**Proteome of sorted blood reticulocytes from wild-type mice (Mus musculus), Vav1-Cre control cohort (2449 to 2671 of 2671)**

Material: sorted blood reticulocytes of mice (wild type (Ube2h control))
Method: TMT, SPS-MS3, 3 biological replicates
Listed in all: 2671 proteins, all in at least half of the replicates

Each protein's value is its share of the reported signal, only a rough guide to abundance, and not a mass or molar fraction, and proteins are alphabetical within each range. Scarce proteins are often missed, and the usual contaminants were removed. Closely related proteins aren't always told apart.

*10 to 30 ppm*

| symbol | protein id | protein |
| --- | --- | --- |
| Aaas | P58742 | Aladin |
| Abcb8 | Q9CXJ4 | Mitochondrial potassium channel ATP-binding subunit |
| Abcc5 | Q9R1X5 | ATP-binding cassette sub-family C member 5 |
| Acaa1a | Q921H8 | 3-ketoacyl-CoA thiolase A, peroxisomal |
| Agap3 | Q8VHH5 | Arf-GAP with GTPase, ANK repeat and PH domain-containing protein 3 |
| Akr1e2 | Q9DCT1 | 1,5-anhydro-D-fructose reductase |
| Anapc5 | Q8BTZ4 | Anaphase-promoting complex subunit 5 |
| Ankle1 | A8VU90 | Ankyrin repeat and LEM domain-containing protein 1 |
| Ap1g2 | O88512 | AP-1 complex subunit gamma-like 2 |
| Ap4m1 | Q9JKC7 | AP-4 complex subunit mu-1 |
| Apool | Q78IK4 | MICOS complex subunit Mic27 |
| Arhgap21 | B7ZCJ1 | Rho GTPase-activating protein 21 |
| Arrb2 | Q91YI4 | Beta-arrestin-2 |
| As3mt | Q91WU5 | Arsenite methyltransferase |
| Atg4a | Q8C9S8 | Cysteine protease ATG4A |
| Atp11c | F6Q8D3 | Phospholipid-transporting ATPase |
| Atp6v0a2 | P15920 | V-type proton ATPase 116 kDa subunit a 2 |
| Atxn3 | Q9CVD2 | Ataxin-3 |
| Aven | Q9D9K3 | Cell death regulator Aven |
| Bad | Q61337 | Bcl2-associated agonist of cell death |
| Bltp2 | Q5SYL3 | Bridge-like lipid transfer protein family member 2 |
| Bst2 | Q8R2Q8 | Bone marrow stromal antigen 2 |
| Bub3 | Q9WVA3 | Mitotic checkpoint protein BUB3 |
| C3 | P01027 | Complement C3 |
| Ccdc88a | A0A6I8MX08 | Girdin |
| Ccz1 | Q8C1Y8 | Vacuolar fusion protein CCZ1 homolog |
| Cdan1 | Q8CC12 | Codanin-1 |
| Cdk5 | P49615 | Cyclin-dependent kinase 5 |
| Cinp | A0A1Y7VN75 | Cyclin-dependent kinase 2-interacting protein |
| Clns1a | Q923F1 | Chloride channel, nucleotide sensitive 1A |
| Coa7 | Q921H9 | Cytochrome c oxidase assembly factor 7 |
| Coasy | Q9DBL7 | Bifunctional coenzyme A synthase |
| Cog3 | E9QL65 | Component of oligomeric Golgi complex 3 |
| Cog4 | Q8R1U1 | Conserved oligomeric Golgi complex subunit 4 |
| Copz1 | P61924 | Coatomer subunit zeta-1 |
| Crip1 | A0A0G2JEK2 | Cysteine-rich protein 1 |
| Crk | Q64010 | Adapter molecule crk |
| Csnk1d | Q3USK2 | Casein kinase I isoform delta |
| Cyb5r4 | Q3TDX8 | Cytochrome b5 reductase 4 |
| Cyfip1 | Q7TMB8 | Cytoplasmic FMR1-interacting protein 1 |
| Dctd | G3X908 | Deoxycytidylate deaminase |
| Ddx17 | Q3U741 | RNA helicase |
| Dhx58 | Q99J87 | ATP-dependent RNA helicase DHX58 |
| Dnajc3 | Q91YW3 | DnaJ homolog subfamily C member 3 |
| Dnmt1 | P13864 | DNA (cytosine-5)-methyltransferase 1 |
| Dock7 | Q8R1A4 | Dedicator of cytokinesis protein 7 |
| Ecd | Q9CS74 | Protein ecdysoneless homolog |
| Echdc1 | Q9D9V3 | Ethylmalonyl-CoA decarboxylase |
| Ecsit | Q9QZH6 | Evolutionarily conserved signaling intermediate in Toll pathway, mitochondrial |
| Eif4enif1 | Q9EST3 | Eukaryotic translation initiation factor 4E transporter |
| Elp6 | Q8BK75 | Elongator complex protein 6 |
| Emc8 | O70378 | ER membrane protein complex subunit 8 |
| Epdr1 | Q99M71 | Mammalian ependymin-related protein 1 |
| Eri1 | Q7TMF2 | 3'-5' exoribonuclease 1 |
| Erlin2 | Q8BFZ9 | Erlin-2 |
| Fam107b | A0A2I3BR29 | Protein FAM107B |
| Fam117a | Q7TNF9 | Protein FAM117A |
| Fam162a | Q9D6U8 | Protein FAM162A |
| Fbxw2 | Q9QUH1 | F-box protein FWD2 |
| Fip1l1 | Q9D824 | Pre-mRNA 3'-end-processing factor FIP1 |
| Fnbp1 | Q80TY0 | Formin-binding protein 1 |
| Fry | E9Q8I9 | Protein furry homolog |
| Fxn | O35943 | Frataxin, mitochondrial |
| Fyb1 | O35601 | FYN-binding protein 1 |
| Gatm | Q9D964 | Glycine amidinotransferase, mitochondrial |
| Gba2 | Q69ZF3 | Non-lysosomal glucosylceramidase |
| Gbf1 | Q6DFZ1 | Golgi-specific brefeldin A-resistance guanine nucleotide exchange factor 1 |
| Gcc1 | Q9D4H2 | GRIP and coiled-coil domain-containing protein 1 |
| Gemin4 | Q6P6L6 | Gem (Nuclear organelle) associated protein 4 |
| Gfm2 | Q8R2Q4 | Ribosome-releasing factor 2, mitochondrial |
| Git2 | Q9JLQ2 | ARF GTPase-activating protein GIT2 |
| Gm16286 | Q9CQX6 | Predicted gene 16286 |
| Gmppa | Q922H4 | Mannose-1-phosphate guanylyltransferase regulatory subunit alpha |
| Golga3 | E9QP99 | Golgin subfamily A member 3 |
| Grk6 | A0A286YDZ5 | G protein-coupled receptor kinase |
| Hcfc1 | B1AUX2 | Host cell factor 1 |
| Hdac10 | Q6P3E7 | Polyamine deacetylase HDAC10 |
| Ighv5-17 | A0A075B5R1 | Immunoglobulin heavy variable 5-17 |
| Ikbkb | Q5D0E0 | I-kappa-B kinase |
| Itch | Q8C863 | E3 ubiquitin-protein ligase Itchy |
| Katnb1 | Q8BG40 | Katanin p80 WD40 repeat-containing subunit B1 |
| Kctd7 | Q8BJK1 | BTB/POZ domain-containing protein KCTD7 |
| Kif11 | Q6P9P6 | Kinesin-like protein KIF11 |
| L2hgdh | Q91YP0 | L-2-hydroxyglutarate dehydrogenase, mitochondrial |
| Lage3 | Q9CR70 | EKC/KEOPS complex subunit Lage3 |
| Lamtor2 | Q9JHS3 | Ragulator complex protein LAMTOR2 |
| Lmtk2 | Q3TYD6 | Serine/threonine-protein kinase LMTK2 |
| Lrrfip2 | A0A668KLE1 | Leucine-rich repeat flightless-interacting protein 2 |
| Lztr1 | Q9CQ33 | Leucine-zipper-like transcriptional regulator 1 |
| Marchf2 | Q99M02 | E3 ubiquitin-protein ligase MARCHF2 |
| Marcksl1 | P28667 | MARCKS-related protein |
| Mblac1 | Q8BWY4 | Metallo-beta-lactamase domain-containing protein 1 |
| Mcm3 | P25206 | DNA replication licensing factor MCM3 |
| Mcu | Q3UMR5 | Calcium uniporter protein, mitochondrial |
| Mfn2 | Q80U63 | Mitofusin-2 |
| Mios | Q8VE19 | GATOR2 complex protein MIOS |
| Mlkl | Q9D2Y4 | Mixed lineage kinase domain-like protein |
| Mon2 | Q80TL7 | Protein MON2 homolog |
| Mpp2 | Q9WV34 | MAGUK p55 subfamily member 2 |
| Mrpl19 | Q9D338 | Large ribosomal subunit protein bL19m |
| Mrpl58 | Q8R035 | Large ribosomal subunit protein mL62 |
| Mthfr | A2A7F7 | Methylenetetrahydrofolate reductase |
| Mtmr12 | Q80TA6 | Myotubularin-related protein 12 |
| Mtpap | Q9D0D3 | Poly(A) RNA polymerase, mitochondrial |
| Myo1c | Q9WTI7 | Unconventional myosin-Ic |
| Naxe | Q8K4Z3 | NAD(P)H-hydrate epimerase |
| Nckipsd | Q9ESJ4 | NCK-interacting protein with SH3 domain |
| Ncoa4 | Q5U4H9 | Nuclear receptor coactivator 4 |
| Nisch | Q80TM9 | Nischarin |
| Nudcd3 | Q8R1N4 | NudC domain-containing protein 3 |
| Numa1 | E9Q7G0 | Nuclear mitotic apparatus protein 1 |
| Numb | Q9QZS3 | Protein numb homolog |
| Nup155 | Q99P88 | Nuclear pore complex protein Nup155 |
| Nup85 | Q8R480 | Nuclear pore complex protein Nup85 |
| Osbpl1a | Q91XL9 | Oxysterol-binding protein-related protein 1 |
| Osbpl9 | A0A0A6YXH3 | Oxysterol-binding protein |
| Ovca2 | Q9D7E3 | Esterase OVCA2 |
| Pabir1 | Q9DB52 | P2R1A-PPP2R2A-interacting phosphatase regulator 1 |
| Parp12 | Q8BZ20 | Protein mono-ADP-ribosyltransferase PARP12 |
| Pex14 | Q9R0A0 | Peroxisomal membrane protein PEX14 |
| Phlpp2 | J3QM82 | PH domain leucine-rich repeat-containing protein phosphatase 2 |
| Pih1d1 | Q9CQJ2 | PIH1 domain-containing protein 1 |
| Pik3r1 | P26450 | Phosphatidylinositol 3-kinase regulatory subunit alpha |
| Pitpnc1 | Q8K4R4 | Cytoplasmic phosphatidylinositol transfer protein 1 |
| Plekhj1 | Q9D240 | Pleckstrin homology domain-containing family J member 1 |
| Por | P37040 | NADPH--cytochrome P450 reductase |
| Ppcs | Q8VDG5 | Phosphopantothenate--cysteine ligase |
| Ppm1f | Q8CGA0 | Protein phosphatase 1F |
| Ppp1r14b | A0A494BB30 | Protein phosphatase 1 regulatory subunit 14B |
| Ppwd1 | Q8CEC6 | Peptidylprolyl isomerase domain and WD repeat-containing protein 1 |
| Prrc2b | F8WHT3 | Protein PRRC2B |
| Psmd7 | P26516 | 26S proteasome non-ATPase regulatory subunit 7 |
| Psme4 | Q5SSW2 | Proteasome activator complex subunit 4 |
| Ptbp3 | G3UXA6 | Polypyrimidine tract-binding protein 3 |
| Ptpn1 | P35821 | Tyrosine-protein phosphatase non-receptor type 1 |
| Pxk | Q8BX57 | PX domain-containing protein kinase-like protein |
| Q9D9H8 | Q9D9H8 | Mitochondrial protein C2orf69 homolog |
| Rab43 | Q8CG50 | Ras-related protein Rab-43 |
| Rabl6 | Q5U3K5 | Rab-like protein 6 |
| Raf1 | Q99N57 | RAF proto-oncogene serine/threonine-protein kinase |
| Ralgapb | E9Q0J2 | Ral GTPase-activating protein subunit beta |
| Ranbp9 | E9Q5D6 | Ran-binding protein 9 |
| Rap1gds1 | E9Q912 | Rap1 GTPase-GDP dissociation stimulator 1 |
| Rbbp4 | Q60972 | Histone-binding protein RBBP4 |
| Rbm8a | Q9CWZ3 | RNA-binding protein 8A |
| Rcn2 | Q8BP92 | Reticulocalbin-2 |
| Rela | Q04207 | Transcription factor p65 |
| Rnaseh2a | Q9CWY8 | Ribonuclease H2 subunit A |
| Rpap2 | Q8VC34 | Putative RNA polymerase II subunit B1 CTD phosphatase Rpap2 |
| Rprd1b | Q9CSU0 | Regulation of nuclear pre-mRNA domain-containing protein 1B |
| Saal1 | Q9D2C2 | Protein SAAL1 |
| Serpinb6b | O08804 | NK13 |
| Serpinb9 | O08797 | Leukocyte elastase inhibitor |
| Sf3b3 | Q921M3 | Splicing factor 3B subunit 3 |
| Shcbp1 | Q9Z179 | SHC SH2 domain-binding protein 1 |
| Shmt1 | P50431 | Serine hydroxymethyltransferase, cytosolic |
| Slc22a23 | Q3UHH2 | Solute carrier family 22 member 23 |
| Slc25a20 | Q9Z2Z6 | Mitochondrial carnitine/acylcarnitine carrier protein |
| Slc25a22 | Q9D6M3 | Mitochondrial glutamate carrier 1 |
| Slc30a9 | Q5IRJ6 | Proton-coupled zinc antiporter SLC30A9, mitochondrial |
| Smad2 | Q62432 | Mothers against decapentaplegic homolog 2 |
| Smap | Q9R0P4 | Small acidic protein |
| Smg5 | Q6ZPY2 | Nonsense-mediated mRNA decay factor SMG5 |
| Smg9 | Q9DB90 | Nonsense-mediated mRNA decay factor SMG9 |
| Snf8 | Q9CZ28 | Vacuolar-sorting protein SNF8 |
| Snrpd3 | P62320 | Small nuclear ribonucleoprotein Sm D3 |
| Srgap2 | Q91Z67 | SLIT-ROBO Rho GTPase-activating protein 2 |
| Srp14 | P16254 | Signal recognition particle 14 kDa protein |
| Srrt | Q99MR6 | Serrate RNA effector molecule homolog |
| Stat2 | E9QJX9 | Signal transducer and activator of transcription |
| Strip1 | Q8C079 | Striatin-interacting protein 1 |
| Stx11 | Q3U5V8 | Syntaxin-11 |
| Stxbp5 | Q8K400 | Syntaxin-binding protein 5 |
| Sub1 | P11031 | Activated RNA polymerase II transcriptional coactivator p15 |
| Supt6h | Q62383 | Transcription elongation factor SPT6 |
| Svip | Q3UZP4 | Small VCP/p97-interacting protein |
| Tab2 | Q99K90 | TGF-beta-activated kinase 1 and MAP3K7-binding protein 2 |
| Tab3 | Q571K4 | TGF-beta-activated kinase 1 and MAP3K7-binding protein 3 |
| Tbc1d5 | A0A286YDB3 | TBC1 domain family member 5 |
| Tbc1d9b | Q5SVR0 | TBC1 domain family member 9B |
| Tbck | Q8BM85 | TBC domain-containing protein kinase-like protein |
| Tcirg1 | Q9JHF5 | V-type proton ATPase subunit a |
| Tex2 | Q6ZPJ0 | Testis-expressed protein 2 |
| Thada | A8C756 | tRNA (32-2'-O)-methyltransferase regulator THADA |
| Tm9sf2 | P58021 | Transmembrane 9 superfamily member 2 |
| Tmc6 | Q7TN60 | Transmembrane channel-like protein 6 |
| Tnk2 | A0A5F8MPC4 | Non-specific protein-tyrosine kinase |
| Tomm40l | Q9CZR3 | Mitochondrial import receptor subunit TOM40B |
| Trim26 | Q99PN3 | Tripartite motif-containing protein 26 |
| Tsc2 | Q61037 | Tuberin |
| Tspan33 | Q8R3S2 | Tetraspanin-33 |
| Tst | P52196 | Thiosulfate sulfurtransferase |
| Tusc1 | Q673H1 | Tumor suppressor candidate gene 1 protein homolog |
| Uba5 | Q8VE47 | Ubiquitin-like modifier-activating enzyme 5 |
| Ufsp2 | Q99K23 | Ufm1-specific protease 2 |
| Vamp7 | P70280 | Vesicle-associated membrane protein 7 |
| Vps13d | B1ART2 | Vacuolar protein sorting 13D |
| Vti1a | O89116 | Vesicle transport through interaction with t-SNAREs homolog 1A |
| Wars2 | Q9CYK1 | Tryptophan--tRNA ligase, mitochondrial |
| Xk | Q9QXY7 | Endoplasmic reticulum membrane adapter protein XK |
| Zbed5 | B2RPU8 | SCAN domain containing 3 |
| Zc3h7a | E9PWW6 | Zinc finger CCCH type-containing 7 A |
| Zfand6 | Q9DCH6 | AN1-type zinc finger protein 6 |

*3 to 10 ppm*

| gene | protein id | name |
| --- | --- | --- |
| Aamp | J3QN89 | Angio-associated migratory protein |
| Acap2 | A0A338P6P6 | Arf-GAP with coiled-coil, ANK repeat and PH domain-containing protein 2 |
| Cep97 | Q9CZ62 | Centrosomal protein of 97 kDa |
| Cnn3 | Q9DAW9 | Calponin-3 |
| Cope | O89079 | Coatomer subunit epsilon |
| Ctu2 | Q3U308 | Cytoplasmic tRNA 2-thiolation protein 2 |
| Dnajc10 | Q9DC23 | DnaJ homolog subfamily C member 10 |
| Golim4 | D3YVW2 | Golgi integral membrane protein 4 |
| Helz | Q6DFV5 | Probable helicase with zinc finger domain |
| Hnrnph2 | P70333 | Heterogeneous nuclear ribonucleoprotein H2 |
| Me3 | Q8BMF3 | NADP-dependent malic enzyme, mitochondrial |
| Mtf1 | Q07243 | Metal regulatory transcription factor 1 |
| Mzt2 | Q9CQ25 | Mitotic-spindle organizing protein 2 |
| Pik3ca | P42337 | Phosphatidylinositol 4,5-bisphosphate 3-kinase catalytic subunit alpha isoform |
| Sec14l1 | A8Y5H7 | SEC14-like protein 1 |
| Snx30 | Q8CE50 | Sorting nexin-30 |
| Tapbp | Q3TCU5 | Tapasin |
| Tradd | Q3U0V2 | Tumor necrosis factor receptor type 1-associated DEATH domain protein |
| Xpnpep3 | B7ZMP1 | Xaa-Pro aminopeptidase 3 |
| Zfand1 | Q8BFR6 | AN1-type zinc finger protein 1 |